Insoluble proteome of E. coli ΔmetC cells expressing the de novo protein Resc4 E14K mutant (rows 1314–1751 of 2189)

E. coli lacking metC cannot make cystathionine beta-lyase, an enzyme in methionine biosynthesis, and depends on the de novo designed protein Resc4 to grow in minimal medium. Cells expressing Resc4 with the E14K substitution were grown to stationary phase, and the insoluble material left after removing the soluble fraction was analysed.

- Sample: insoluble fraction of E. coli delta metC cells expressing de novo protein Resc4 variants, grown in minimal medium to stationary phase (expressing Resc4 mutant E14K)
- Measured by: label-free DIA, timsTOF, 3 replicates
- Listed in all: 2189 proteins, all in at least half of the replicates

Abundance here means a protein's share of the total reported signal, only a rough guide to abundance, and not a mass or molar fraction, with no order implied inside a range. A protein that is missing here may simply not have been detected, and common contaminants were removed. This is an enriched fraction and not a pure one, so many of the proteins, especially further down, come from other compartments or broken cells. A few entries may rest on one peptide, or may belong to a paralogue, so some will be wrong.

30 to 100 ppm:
aas; acpH; ais; alaA; alaC; amiC; amiD; ampC; ampH; apaH; appA; argE; argF; argR; arnA; aroL; aroP; astB; avtA; basR; bdcR; bioA; bioB; borD; btsR.
btsT; btuD; caiF; cbl; cfa; clpS; clsA; cmoB; coaBC; cobT; comR; cpdA; cpxA; cpxP; cra; csdA; csdE; cspD; csqR; cstA; cueO; cyaY; cydC; cydD; cyoB.
cysG; dcuA; dkgB; dnaC; dnaT; dsdA; dusC; dxs; ebgR; entD; epd; era; evgA; exuR; fabR; fabY; fadI; fadL; feoB; fimI; folK; folM; frlR; frsA; fruK.
ftsI; ftsP; ftsX; fucO; galE; galK; galR; gatB; ggaR; glcE; gldA; glgX; glnG; gloB; gloC; glrK; gltB; gmhB; gntR; gph; gpmB; gpr; gshA; gsk; gutQ.
hdeB; hflX; hipA; holD; hpf; hsdM; hslJ; hybC; iadA; iclR; ilvA; inaA; ispB; ispD; ispH; kch; kdpE; kefB; kefF; kefG; lasT; ldcA; lipB; lolC; lptF.
lpxB; lysA; mak; malM; matP; mazF; mazG; mdoB; mdtA; mdtK; mepK; metR; mfd; mglA; miaA; mltB; mltC; mnmG; mobA; mobB; modA; modC; modF; mprA; mreC.
mrr; mscK; msrP; mukB; mukF; murI; mutS; nadB; nadK; nadR; nagA; nagZ; nanE; narH; narP; nfi; nfo; nnr; nsrR; nudJ; nuoH; obgE; ogt; otsA; pabA.
pabC; panE; parC; pcm; pcnB; pdeA; pdxY; pflA; phoB; phoQ; phoU; pitA; plsC; pmrD; ppk; ppnN; preT; prfA; prlF; psiF; pspD; pssA; ptsP; purF; purK.
putA; putP; puuD; qseB; queC; queF; racR; rapA; rapZ; ratB; rbsA; rcnR; rdsA; rfaH; rhlE; ribB; ribF; rimL; rimO; rlmF; rlmG; rlmL; rlmM; rlmN; rluF.
rnt; rob; roxA; rph; rpiR; rpoN; rsd; rsmJ; rstB; ruvC; sapD; sdaA; secE; secF; selA; shiA; slp; speC; spoT; srkA; surE; tadA; tatA; tcdA; thiI.
thpR; thyA; tilS; tolA; treB; trhP; trmD; trmH; trmO; truC; truD; tsaD; tsuB; tsx; tusA; tusB; ubiD; ubiH; ubiJ; ugpQ; ulaR; uup; uvrA; uvrB; uxuB.
uxuR; waaF; wbbK; wecC; wecE; wzzE; yacL; yaeR; yafC; yafD; yafJ; yafV; yahJ; yajD; ybaA; ybaL; ybdG; ybfE; ybgA; ybgS; ybhA; ybhK; ybhP; ybiV; ybjD.
ybjI; ybjN; ybjS; ycbB; yccF; ychJ; ycjG; ydbH; yddB; yddE; ydiH; ydiZ; yebF; yebO; yecM; yefM; yehX; yejF; yejK; yfaY; yfdH; yffR; yfgG; ygeR; yggU.
ygiB; yhaH; yhbO; yhbP; yhdP; yheO; yheS; yhgF; yhhQ; yiaD; yicN; yieP; yigA; yiiS; yjaG; yjcE; yjdI; yjdJ; yjhU; yniA; ynjA; ynjB; ynjD; yobA; yohF.
ypdB; yqaB; yqiA; ytfE; ytfQ.

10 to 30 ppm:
acs; alsB; amiA; apbE; aroM; asnC; astC; cca; cusR; cytR; dgt; eutC; fdhE; fdoH; fhuD; fldB; flk; gcvA; glcB; glsA2; gss; hda; hexR; hipB; hiuH; holE; hprR; hrpA; hybD.
ilvG; ispE; kdsC; lplA; lptC; lpxC; malI; malY; mdoH; mhpE; mhpF; mtfA; murB; nadD; nagK; nemA; nhaB; nuoA; parE; pdxA; pepE; pldA; priB; rbn; rclA; recR; rluA; rmuC; rnhA.
rsmB; selO; srlB; srlR; sseB; tusE; ubiF; uraA; uvrD; xseA; ybhF; ychO; yddM; yegD; yegH; yeiR; yfgJ; ygaV; yhhM; ykgE; ymgD; ypfJ; yraQ; yrbL; zntR.